## Whole-cell proteome of Mycobacterium smegmatis expressing the Mycobacterium xenopi ESX-5 secretion system (rows 1–366 of 3665)

Mycobacterium smegmatis, which has no ESX-5 system of its own, carried a plasmid that constitutively expresses the complete ESX-5 type VII secretion machinery of Mycobacterium xenopi together with three pairs of its secreted substrates. Cells grown in liquid 7H9 medium were sonicated and solubilized with detergent, and the lysate proteins were measured with isobaric tags.

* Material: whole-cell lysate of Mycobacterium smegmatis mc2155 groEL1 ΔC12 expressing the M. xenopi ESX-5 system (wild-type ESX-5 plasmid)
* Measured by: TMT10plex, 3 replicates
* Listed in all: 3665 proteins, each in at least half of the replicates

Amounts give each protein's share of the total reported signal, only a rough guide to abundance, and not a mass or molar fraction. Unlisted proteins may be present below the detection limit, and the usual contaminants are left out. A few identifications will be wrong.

1. rpoC (DNA-directed RNA polymerase subunit beta') | 0.93%
2. groEL2 (Chaperonin GroEL 2) | 0.93%
3. MSMEG_4757 (Fatty acid synthase) | 0.91%
4. tuf (Elongation factor Tu) | 0.86%
5. P1595_EccC5 | 0.82%
6. MSMEG_6392 (Polyketide synthase) | 0.53%
7. MSMEG_1654 (Isocitrate dehydrogenase) | 0.51%
8. groEL1 (Chaperonin GroEL 1) | 0.48%
9. rpsA (Small ribosomal subunit protein bS1) | 0.45%
10. rpoB (DNA-directed RNA polymerase subunit beta) | 0.44%
11. MSMEG_1807 (Acetyl-/propionyl-coenzyme A carboxylase alpha chain) | 0.43%
12. pnp (Polyribonucleotide nucleotidyltransferase) | 0.43%
13. clpC1 (ATP-dependent Clp protease ATP-binding subunit ClpC1) | 0.41%
14. tsf (Elongation factor Ts) | 0.39%
15. atpA (ATP synthase subunit alpha) | 0.38%
16. rpsD (Small ribosomal subunit protein uS4) | 0.36%
17. glpK (Glycerol kinase) | 0.36%
18. secA1 (Protein translocase subunit SecA 1) | 0.35%
19. kgd (Multifunctional 2-oxoglutarate metabolism enzyme) | 0.34%
20. acnA (Aconitate hydratase A) | 0.34%
21. sdhA (Succinate dehydrogenase flavoprotein subunit) | 0.33%
22. pks (Polyketide synthase) | 0.33%
23. rplA (Large ribosomal subunit protein uL1) | 0.32%
24. pyk (Pyruvate kinase) | 0.31%
25. MSMEG_4527 (Ferredoxin sulfite reductase) | 0.3%
26. MSMEG_2839 (Transcriptional accessory protein) | 0.3%
27. rpsC (Small ribosomal subunit protein uS3) | 0.28%
28. rpsE (Small ribosomal subunit protein uS5) | 0.27%
29. mps2 (Linear gramicidin synthetase subunit D) | 0.27%
30. dnaK (Chaperone protein DnaK) | 0.27%
31. MSMEG_1028 (Geranylgeranyl reductase) | 0.27%
32. ilvC (Ketol-acid reductoisomerase (NADP(+))) | 0.26%
33. MSMEG_5720 (Putative 3-hydroxyacyl-CoA dehydrogenase) | 0.26%
34. tal (Transaldolase) | 0.26%
35. MSMEG_6459 (Ferredoxin-dependent glutamate synthase 1) | 0.25%
36. hup (DNA-binding protein HupB) | 0.25%
37. aceE (Pyruvate dehydrogenase E1 component) | 0.25%
38. MSMEG_0234 (Metallopeptidase) | 0.25%
39. fadD32 (Long-chain-fatty-acid--AMP ligase FadD32) | 0.24%
40. carB (Carbamoyl-phosphate synthase large chain) | 0.24%
41. gyrA (DNA gyrase subunit A) | 0.24%
42. clpB (Chaperone protein ClpB) | 0.23%
43. sucC (Succinate--CoA ligase [ADP-forming] subunit beta) | 0.23%
44. gltA (Citrate synthase) | 0.23%
45. P1595_EccA5 | 0.23%
46. rpsG (Small ribosomal subunit protein uS7) | 0.23%
47. P1595_EccB5 | 0.23%
48. uvrA (UvrABC system protein A) | 0.22%
49. ino1 (Inositol-3-phosphate synthase) | 0.22%
50. nrdE1 (Ribonucleoside-diphosphate reductase subunit alpha 1) | 0.22%
51. pepN (Aminopeptidase N) | 0.22%
52. gyrB (DNA gyrase subunit B) | 0.22%
53. MSMEG_1030 (Monooxygenase) | 0.22%
54. topA (DNA topoisomerase 1) | 0.21%
55. P1595_EccE5 | 0.21%
56. rplN (Large ribosomal subunit protein uL14) | 0.21%
57. rho (Transcription termination factor Rho) | 0.21%
58. rpsQ (Small ribosomal subunit protein uS17) | 0.21%
59. atpFH (ATP synthase subunit b-delta) | 0.21%
60. rplB (Large ribosomal subunit protein uL2) | 0.21%
61. gdh (NAD-specific glutamate dehydrogenase) | 0.21%
62. mfd (Transcription-repair-coupling factor) | 0.21%
63. MSMEG_0400 (Peptide synthetase) | 0.21%
64. glnA (Glutamine synthetase) | 0.2%
65. metH (Methionine synthase) | 0.2%
66. mIHF (Integration host factor) | 0.2%
67. polA (DNA polymerase I) | 0.2%
68. mpa (Proteasome-associated ATPase) | 0.19%
69. rpsM (Small ribosomal subunit protein uS13) | 0.19%
70. MSMEG_4700 (ABC-transporter protein, ATP binding component) | 0.19%
71. dnaN (Beta sliding clamp) | 0.19%
72. valS (Valine--tRNA ligase) | 0.19%
73. tkt (Transketolase) | 0.18%
74. MSMEG_0370 (Nuclease) | 0.18%
75. rplO (50S ribosomal protein L15) from Mycobacterium smegmatis | 0.18%
76. MSMEG_1813 (Propionyl-CoA carboxylase beta chain) | 0.18%
77. lpdA (Dihydrolipoyl dehydrogenase) | 0.18%
78. ahcY (Adenosylhomocysteinase) | 0.18%
79. sucB (Dihydrolipoamide acetyltransferase component of pyruvate dehydrogenase complex) | 0.18%
80. MSMEG_4262 (Ubiquinol-cytochrome c reductase iron-sulfur subunit) | 0.18%
81. moxR (ATPase, MoxR family protein) | 0.18%
82. ftsH (ATP-dependent zinc metalloprotease FtsH) | 0.18%
83. rpsH (Small ribosomal subunit protein uS8) | 0.18%
84. rplJ (Large ribosomal subunit protein uL10) | 0.18%
85. MSMEG_6761 (Glycerol-3-phosphate dehydrogenase) | 0.18%
86. rplC (Large ribosomal subunit protein uL3) | 0.18%
87. ileS (Isoleucine--tRNA ligase) | 0.18%
88. rplR (50S ribosomal protein L18) from Mycobacterium smegmatis | 0.18%
89. mmsA (Methylmalonate-semialdehyde dehydrogenase) | 0.17%
90. rpsB (Small ribosomal subunit protein uS2) | 0.17%
91. MSMEG_0643 (Extracellular solute-binding protein, family protein 5, putative) | 0.17%
92. MSMEG_6242 (Alcohol dehydrogenase, iron-containing) | 0.17%
93. MSMEG_0372 (Oxidoreductase, short chain dehydrogenase/reductase family protein) | 0.17%
94. rpoA (DNA-directed RNA polymerase subunit alpha) | 0.17%
95. rpsP (Small ribosomal subunit protein bS16) | 0.17%
96. alaS (Alanine--tRNA ligase) | 0.17%
97. rpsR2 (Small ribosomal subunit protein bS18B) | 0.17%
98. MSMEG_1252 (DNA helicase) | 0.17%
99. gcvP (Glycine dehydrogenase (decarboxylating)) | 0.16%
100. uvrB (UvrABC system protein B) | 0.16%
101. ffh (Signal recognition particle protein) | 0.16%
102. infB (Translation initiation factor IF-2) | 0.16%
103. infC (Translation initiation factor IF-3) | 0.16%
104. fumC (Fumarate hydratase class II) | 0.16%
105. sigA (RNA polymerase sigma factor SigA) from Mycobacterium smegmatis | 0.16%
106. aceA (Isocitrate lyase) | 0.16%
107. guaB (Inosine-5'-monophosphate dehydrogenase) | 0.16%
108. leuS (Leucine--tRNA ligase) | 0.16%
109. aspS (Aspartate--tRNA(Asp/Asn) ligase) | 0.16%
110. proS (Proline--tRNA ligase) | 0.16%
111. pyc (Pyruvate carboxylase) | 0.16%
112. MSMEG_4268 (Cytochrome c oxidase subunit 2) | 0.15%
113. typA (GTP-binding protein TypA/BipA) | 0.15%
114. zwf (Glucose-6-phosphate 1-dehydrogenase) | 0.15%
115. ilvD (Dihydroxy-acid dehydratase) | 0.15%
116. rpmA (Large ribosomal subunit protein bL27) | 0.15%
117. rpsI (Small ribosomal subunit protein uS9) | 0.15%
118. MSMEG_6391 (Propionyl-CoA carboxylase beta chain) | 0.15%
119. MSMEG_6189 (Transcriptional regulator, Crp/Fnr family protein) | 0.15%
120. MSMEG_4646 (Pyruvate synthase) | 0.15%
121. serA (D-3-phosphoglycerate dehydrogenase) | 0.15%
122. secA2 (Protein translocase subunit SecA 2) | 0.14%
123. pepA (Probable cytosol aminopeptidase) | 0.14%
124. pafA (Pup--protein ligase) | 0.14%
125. pckG (Phosphoenolpyruvate carboxykinase [GTP]) | 0.14%
126. glcB (Malate synthase G) | 0.14%
127. rplX (Large ribosomal subunit protein uL24) | 0.14%
128. MSMEG_5789 (Putative thiosulfate sulfurtransferase) | 0.14%
129. rplM (Large ribosomal subunit protein uL13) | 0.14%
130. metK (S-adenosylmethionine synthase) | 0.14%
131. eccA1 (ESX-1 secretion system protein EccA1) | 0.14%
132. MSMEG_4254 (AMP-binding enzyme) | 0.14%
133. etfA (Electron transfer flavoprotein, alpha subunit) | 0.14%
134. MSMEG_1959 (UPF0182 protein MSMEG_1959/MSMEI_1915) | 0.14%
135. MSMEG_5273 (Beta-ketoadipyl CoA thiolase) | 0.13%
136. MSMEG_4329 (Propionyl-CoA carboxylase beta chain) | 0.13%
137. rplF (Large ribosomal subunit protein uL6) | 0.13%
138. asnB (Asparagine synthase (Glutamine-hydrolyzing)) | 0.13%
139. MSMEG_1642 (ABC transporter, ATP-binding protein) | 0.13%
140. nusA (Transcription termination/antitermination protein NusA) | 0.13%
141. MSMEG_3178 (DNA-directed DNA polymerase) | 0.13%
142. purL (Phosphoribosylformylglycinamidine synthase subunit PurL) | 0.13%
143. smc (Chromosome partition protein Smc) | 0.13%
144. metG (Methionine--tRNA ligase) | 0.13%
145. clpP (ATP-dependent Clp protease proteolytic subunit) | 0.13%
146. sucD (Succinate--CoA ligase) | 0.13%
147. deaD (ATP-dependent RNA helicase DeaD) | 0.13%
148. MSMEG_4484 (Putative conserved transmembrane protein) | 0.13%
149. MSMEG_2080 (Putative acyl-CoA dehydrogenase) | 0.13%
150. fabG (3-oxoacyl-(Acyl-carrier-protein) reductase) | 0.12%
151. rplK (Large ribosomal subunit protein uL11) | 0.12%
152. MSMEG_1165 (Nucleotide-binding protein MSMEG_1165) | 0.12%
153. rplQ (Large ribosomal subunit protein bL17) | 0.12%
154. MSMEG_5014 (Copper-translocating P-type ATPase) | 0.12%
155. ppk (Polyphosphate kinase) | 0.12%
156. rplD (Large ribosomal subunit protein uL4) | 0.12%
157. glfT2 (Galactofuranosyltransferase GlfT2) | 0.12%
158. MSMEG_3767 (Acyl-CoA synthase) | 0.12%
159. MSMEG_1255 (DNA helicase) | 0.12%
160. rpsO (Small ribosomal subunit protein uS15) | 0.12%
161. MSMEG_0913 (Methoxy mycolic acid synthase 1) | 0.12%
162. dnaJ (Chaperone protein DnaJ) | 0.12%
163. pat (Aromatic amino acid aminotransferase) | 0.12%
164. rne (Ribonuclease E) | 0.12%
165. ligA (DNA ligase A) | 0.12%
166. rplU (Large ribosomal subunit protein bL21) | 0.12%
167. sppA (Signal peptide peptidase SppA, 67K type) | 0.12%
168. whiA (Probable cell division protein WhiA) | 0.12%
169. ethA (FAD-containing monooxygenase EthA) | 0.12%
170. gltX (Glutamate--tRNA ligase) | 0.12%
171. rplI (Large ribosomal subunit protein bL9) | 0.12%
172. sufB (FeS assembly protein SufB) | 0.12%
173. mmpL3 (Trehalose monomycolate exporter MmpL3) | 0.11%
174. trxB (Thioredoxin reductase) | 0.11%
175. MSMEG_2731 (Uncharacterized protein MSMEG_2731/MSMEI_2664) | 0.11%
176. recA (Protein RecA) | 0.11%
177. MSMEG_2450 (Adenosylmethionine--8-amino-7-oxononanoate transaminase) | 0.11%
178. ppc (Phosphoenolpyruvate carboxylase) | 0.11%
179. MSMEG_3225 (Ferredoxin-dependent glutamate synthase 1) | 0.11%
180. MSMEG_3159 (Methylmalonyl-CoA mutase large subunit) | 0.11%
181. P1595_EccD5 | 0.11%
182. thiC (Phosphomethylpyrimidine synthase) | 0.11%
183. rplW (Large ribosomal subunit protein uL23) | 0.11%
184. MSMEG_4474 (Acyl-CoA oxidase) | 0.11%
185. topoN (Topoisomerase subunit TopoN) | 0.11%
186. MSMEG_5053 (Short chain alcohol dehydrogenase) | 0.11%
187. dapD (2,3,4,5-tetrahydropyridine-2,6-dicarboxylate N-succinyltransferase) | 0.11%
188. MSMEG_4535 (Trehalase) | 0.11%
189. MSMEG_0690 (Iron-sulfur cluster-binding protein) | 0.11%
190. lysA (Diaminopimelate decarboxylase) | 0.11%
191. topoM (Topoisomerase subunit TopoM) | 0.11%
192. rpsL (Small ribosomal subunit protein uS12) | 0.11%
193. atpD (ATP synthase subunit beta) | 0.11%
194. MSMEG_5404 (Propionate--CoA ligase) | 0.11%
195. MSMEG_6257 (Aspartokinase) | 0.11%
196. pheT (Phenylalanine--tRNA ligase beta subunit) | 0.11%
197. MSMEG_5070 (Trypsin) | 0.11%
198. gnd (6-phosphogluconate dehydrogenase, decarboxylating) | 0.1%
199. MSMEG_1954 (ABC1 family protein) | 0.1%
200. MSMEG_4340 (NAD/mycothiol-dependent formaldehyde dehydrogenase) | 0.1%
201. MSMEG_6410 (Putative Rieske 2Fe-2S iron-sulfur protein MSMEG_6410/MSMEI_6242) | 0.1%
202. katG2 (Catalase-peroxidase 2) | 0.1%
203. MSMEG_2174 (DNA helicase) from Mycobacterium smegmatis | 0.1%
204. MSMEG_6458 (Glutamate synthase, small subunit) | 0.1%
205. mftD (Pre-mycofactocin synthase) | 0.1%
206. fadE5 (Broad-specificity linear acyl-CoA dehydrogenase FadE5) | 0.1%
207. clpX (ATP-dependent Clp protease ATP-binding subunit ClpX) | 0.099%
208. MSMEG_0912 (3-hydroxybutyryl-CoA dehydrogenase) | 0.099%
209. MSMEG_1055 (Hexapeptide transferase family protein) | 0.099%
210. rplT (Large ribosomal subunit protein bL20) | 0.099%
211. leuA (2-isopropylmalate synthase) | 0.098%
212. MSMEG_1937 (Molybdopterin biosynthesis protein MoeB) | 0.098%
213. sodC (Superoxide dismutase) | 0.098%
214. rplV (Large ribosomal subunit protein uL22) | 0.097%
215. glnE (Bifunctional glutamine synthetase adenylyltransferase/adenylyl-removing enzyme) | 0.097%
216. MSMEG_5715 (Luciferase-like domain-containing protein) | 0.097%
217. MSMEG_2079 (Alcohol dehydrogenase) | 0.096%
218. lepA (Elongation factor 4) | 0.096%
219. atpG (ATP synthase gamma chain) | 0.095%
220. glgX (Glycogen debranching enzyme GlgX) | 0.095%
221. MSMEG_0695 (Isoniazid inductible protein IniA) | 0.095%
222. MSMEG_5839 (Protease 2) | 0.095%
223. MSMEG_6471 (Glycine/D-amino acid oxidase) | 0.095%
224. MSMEG_4464 (Modulator of DNA gyrase) | 0.094%
225. lysS (Lysine--tRNA ligase) | 0.094%
226. dop (Pup deamidase/depupylase) | 0.094%
227. thrS (Threonine--tRNA ligase) | 0.094%
228. metE (5-methyltetrahydropteroyltriglutamate--homocysteine methyltransferase) | 0.094%
229. MSMEG_4915 (Alpha-glucan phosphorylase family protein) | 0.093%
230. thrC (Threonine synthase) | 0.092%
231. ndh (NADH dehydrogenase) | 0.092%
232. MSMEG_4957 (Homoserine dehydrogenase) | 0.092%
233. MSMEG_5055 (NAD-dependent malic enzyme) | 0.092%
234. gapA (Glyceraldehyde-3-phosphate dehydrogenase) | 0.091%
235. MSMEG_4328 (3-oxoacyl-[acyl-carrier-protein] synthase 2) | 0.091%
236. purA (Adenylosuccinate synthetase) | 0.091%
237. relA (GTP pyrophosphokinase) | 0.091%
238. MSMEG_1574 (Glutamate decarboxylase) | 0.091%
239. MSMEG_5086 (Very-long-chain acyl-CoA synthetase) | 0.09%
240. MSMEG_0858 (Cell division control protein Cdc48) | 0.09%
241. rplS (Large ribosomal subunit protein bL19) | 0.09%
242. MSMEG_1353 (ABC1 family protein) | 0.09%
243. gatB (Aspartyl/glutamyl-tRNA(Asn/Gln) amidotransferase subunit B) | 0.089%
244. MSMEG_2956 (NAD dependent epimerase/dehydratase family protein) | 0.089%
245. ftsY (Signal recognition particle receptor FtsY) | 0.089%
246. MSMEG_5197 (Long-chain specific acyl-CoA dehydrogenase) | 0.089%
247. MSMEG_0531 (Putative acyl-CoA dehydrogenase) | 0.088%
248. MSMEG_5002 (YhaN AAA domain-containing protein) | 0.088%
249. cobN (Cobaltochelatase, CobN subunit) | 0.088%
250. argS (Arginine--tRNA ligase) | 0.088%
251. MSMEG_5100 (Pyruvate ferredoxin/flavodoxin oxidoreductase family protein) | 0.088%
252. leuC (3-isopropylmalate dehydratase large subunit) | 0.087%
253. ribBA (Riboflavin biosynthesis protein RibBA) | 0.087%
254. MSMEG_0919 (HBHA-like protein) | 0.087%
255. ttfA (Trehalose monomycolate transport factor A) | 0.086%
256. glpX (Fructose-1,6-bisphosphatase) | 0.086%
257. MSMEG_5211 (Aminotransferase class-III) | 0.086%
258. glf (UDP-galactopyranose mutase) | 0.086%
259. MSMEG_1060 (Putative Lsr2 protein) | 0.085%
260. rnj (Ribonuclease J) | 0.085%
261. MSMEG_2611 (Pyridine nucleotide-disulphide oxidoreductase family protein) | 0.085%
262. hrpA (ATP-dependent helicase HrpA) | 0.085%
263. MSMEG_5435 (Putative ligase MSMEG_5435/MSMEI_5285) | 0.085%
264. acsA (Acetyl-coenzyme A synthetase) | 0.085%
265. MSMEG_1033 (Ribonucleoside-diphosphate reductase subunit beta) | 0.085%
266. ppm1 (Polyprenol monophosphomannose synthase) | 0.084%
267. glyS (Glycine--tRNA ligase) | 0.084%
268. gcvT (Aminomethyltransferase) | 0.084%
269. rplY (50S ribosomal protein L25) from Mycobacterium smegmatis | 0.084%
270. MSMEG_0317 (Uncharacterized protein) from Mycobacterium smegmatis | 0.083%
271. MSMEG_1951 (Conserved domain protein) | 0.083%
272. pgi (Glucose-6-phosphate isomerase) | 0.083%
273. MSMEG_4263 (Ubiquinol-cytochrome c reductase cytochrome b subunit) | 0.082%
274. sdhB (Succinate dehydrogenase, iron-sulfur protein) | 0.081%
275. recG (ATP-dependent DNA helicase RecG) | 0.081%
276. cysNC (Multifunctional fusion protein) | 0.081%
277. MSMEG_6284 (Cyclopropane-fatty-acyl-phospholipid synthase) | 0.081%
278. MSMEG_5538 ([NADP+] succinate-semialdehyde dehydrogenase) | 0.08%
279. MSMEG_1392 (Alcohol dehydrogenase, class IV) | 0.08%
280. MSMEG_3950 (Universal stress protein MSMEG_3950/MSMEI_3859) | 0.08%
281. serS (Serine--tRNA ligase) | 0.08%
282. potA (Spermidine/putrescine import ATP-binding protein PotA) | 0.08%
283. MSMEG_6286 (Putative aminotransferase MSMEG_6286/MSMEI_6121) | 0.08%
284. MSMEG_0909 (Acyl-ACP thioesterase superfamily protein) | 0.08%
285. MSMEG_5773 (Fatty acid desaturase) | 0.079%
286. purH (Bifunctional purine biosynthesis protein PurH) | 0.079%
287. MSMEG_1244 (Uncharacterized protein) | 0.078%
288. MSMEG_2198 (ThiF family protein) | 0.078%
289. MSMEG_1952 (DNA helicase) | 0.078%
290. murA (UDP-N-acetylglucosamine 1-carboxyvinyltransferase) | 0.078%
291. MSMEG_1049 (Methyltransferase, UbiE/COQ5 family protein) | 0.077%
292. purB (Adenylosuccinate lyase) | 0.077%
293. pknA (Serine/threonine protein kinase PknA) | 0.077%
294. MSMEG_4270 (Adenosine kinase) | 0.077%
295. MSMEG_1665 (Aldehyde dehydrogenase (NAD) family protein) | 0.076%
296. purT (Formate-dependent phosphoribosylglycinamide formyltransferase) | 0.076%
297. MSMEG_0640 (Oligopeptide transport ATP-binding protein OppD) | 0.076%
298. guaB1 (GMP reductase) | 0.076%
299. MSMEG_1238 (Type III restriction enzyme, res subunit) | 0.076%
300. MSMEG_0401 (Putative non-ribosomal peptide synthase) | 0.076%
301. MSMEG_5114 (Acyl-CoA synthase) | 0.076%
302. prcB (Proteasome subunit beta) | 0.076%
303. proA (Gamma-glutamyl phosphate reductase) | 0.076%
304. MSMEG_4511 (Linear gramicidin synthetase subunit B) | 0.076%
305. MSMEG_5511 (von Willebrand factor, type A) | 0.075%
306. MSMEG_1662 (Taurine-pyruvate aminotransferase) | 0.075%
307. pyrG (CTP synthase) | 0.075%
308. MSMEG_3247 (Branched-chain amino acid ABC transporter substrate-binding protein) | 0.075%
309. glmS (Glutamine--fructose-6-phosphate aminotransferase [isomerizing]) | 0.074%
310. pntA (NAD(P) transhydrogenase, alpha subunit) | 0.074%
311. MSMEG_4722 (Short-chain dehydrogenase) | 0.074%
312. pcrA (ATP-dependent DNA helicase) | 0.074%
313. MSMEG_1515 (Two-component sensor histidine kinase) | 0.073%
314. MSMEG_6740 (1-aminocyclopropane-1-carboxylate deaminase) | 0.072%
315. mqo (Probable malate:quinone oxidoreductase) | 0.072%
316. pncB (Nicotinate phosphoribosyltransferase) | 0.072%
317. hisS (Histidine--tRNA ligase) | 0.072%
318. MSMEG_4188 (Short chain dehydrogenase) | 0.072%
319. otsA (Trehalose-6-phosphate synthase) | 0.072%
320. MSMEG_1736 (Glycerol-3-phosphate dehydrogenase) | 0.071%
321. katG1 (Catalase-peroxidase 1) | 0.071%
322. MSMEG_1416 (Pyridine nucleotide-disulphide oxidoreductase) | 0.071%
323. hemD (Uroporphyrinogen-III synthase) | 0.07%
324. MSMEG_6353 (Delta3,5-delta2,4-dienoyl-CoA isomerase) | 0.07%
325. MSMEG_1603 (Uncharacterized oxidoreductase MSMEG_1603/MSMEI_1564) | 0.07%
326. MSMEG_2528 (Glycerate kinase) | 0.07%
327. MSMEG_6942 (Membrane protein OxaA) | 0.07%
328. rpsK (Small ribosomal subunit protein uS11) | 0.07%
329. MSMEG_6938 (ParB-like partition proteins) | 0.069%
330. kshA (3-ketosteroid-9-alpha-monooxygenase, oxygenase component) | 0.069%
331. MSMEG_5639 (Enoyl-CoA hydratase) | 0.069%
332. MSMEG_0702 (Monooxygenase) | 0.069%
333. MSMEG_6511 (Acyl-CoA dehydrogenase domain protein) | 0.069%
334. rplE (Large ribosomal subunit protein uL5) | 0.069%
335. MSMEG_2690 (DNA translocase FtsK) | 0.068%
336. MSMEG_3148 (DUF58 domain-containing protein) | 0.068%
337. dprE2 (Decaprenylphosphoryl-2-keto-beta-D-erythro-pentose reductase) | 0.068%
338. rplP (Large ribosomal subunit protein uL16) | 0.068%
339. lipA (Lipoyl synthase) | 0.068%
340. MSMEG_3215 (ABC-type molybdenum transport system, ATPase component/photorepair protein PhrA) | 0.068%
341. MSMEG_2695 (35 kDa protein) | 0.068%
342. rpsS (Small ribosomal subunit protein uS19) | 0.068%
343. MSMEG_0550 (Sulfonate binding protein) | 0.068%
344. trpS (Tryptophan--tRNA ligase) | 0.068%
345. chdC (Coproheme decarboxylase) | 0.068%
346. MSMEG_0216 (3-hydroxyacyl-CoA dehydrogenase) | 0.067%
347. MSMEG_5061 (Bacterial extracellular solute-binding protein) | 0.067%
348. MSMEG_6137 (Non-ribosomal peptide synthetase) | 0.066%
349. MSMEG_0067 (CobQ/CobB/MinD/ParA nucleotide binding domain-containing protein) | 0.066%
350. MSMEG_5696 ('Cold-shock' DNA-binding domain protein) | 0.066%
351. ponA1 (Penicillin-binding protein 1A) | 0.066%
352. MSMEG_1516 (Thioredoxin reductase) | 0.066%
353. MSMEG_1260 (Uncharacterized protein) | 0.066%
354. MSMEG_1930 (DEAD/DEAH box helicase) | 0.066%
355. orB (Alpha oxoglutarate ferredoxin oxidoreductase, beta subunit) | 0.066%
356. MSMEG_3596 (ATPase) | 0.066%
357. hisD (Histidinol dehydrogenase) | 0.066%
358. gatA (Glutamyl-tRNA(Gln) amidotransferase subunit A) | 0.066%
359. MSMEG_6307 (Glutamine-binding periplasmic protein/glutamine transport system permease protein) | 0.065%
360. MSMEG_3465 (Acyl-CoA synthase) | 0.065%
361. MSMEG_0061 (Ftsk/spoiiie family protein) | 0.065%
362. argG (Argininosuccinate synthase) | 0.064%
363. serB (Phosphoserine phosphatase) | 0.064%
364. prrA (DNA-binding response regulator PrrA) | 0.064%
365. MSMEG_4463 (CalR5 protein) | 0.064%
366. uppS (Decaprenyl diphosphate synthase) | 0.064%

Besides the usual abundant bacterial proteins of transcription, translation, chaperoning and central carbon metabolism, the top includes the mycobacterial lipid-synthesis machinery such as fatty acid synthase, polyketide synthases and FadD32. The plasmid-encoded membrane ATPase EccC5 ranks among the most abundant proteins, with EccA5 and EccB5 also high, reflecting strong constitutive expression from the plasmid.